# Sus scrofa PHYH, phytanoyl-CoA 2-hydroxylase

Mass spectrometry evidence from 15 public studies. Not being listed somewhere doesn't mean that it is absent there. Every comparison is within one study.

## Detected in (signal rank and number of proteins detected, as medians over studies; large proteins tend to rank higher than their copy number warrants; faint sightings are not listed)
* kidney  #280 of 3300 (1 study)
* liver  #460 of 3700 (2 studies, 310 to 620)
* pancreatic ductal organoids  #1800 of 8300 (1 study)
* heart  #1000 of 2400 (1 study)
* anterior pituitary cells  #1900 of 6400 (1 study)
* endometrium  #1800 of 5100 (1 study)
* right ventricle  #1800 of 5000 (1 study)
* granulosa cells  #1800 of 4300 (1 study)
* left ventricle  #2000 of 5000 (1 study)
* left atrium  #2200 of 5200 (1 study)
* duodenum  #1900 of 3500 (1 study)
* right atrium  #2400 of 5200 (1 study)
* heart left ventricle  #2000 of 3500 (1 study)
* skeletal muscle  #1900 of 3000 (1 study)
* longissimus dorsi muscle  #3400 of 5100 (1 study)
* pancreas  #3700 of 6000 (1 study)

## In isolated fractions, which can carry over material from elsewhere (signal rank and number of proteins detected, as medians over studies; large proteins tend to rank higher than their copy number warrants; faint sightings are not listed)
* kidney, cytosol  #260 of 1600 (1 study)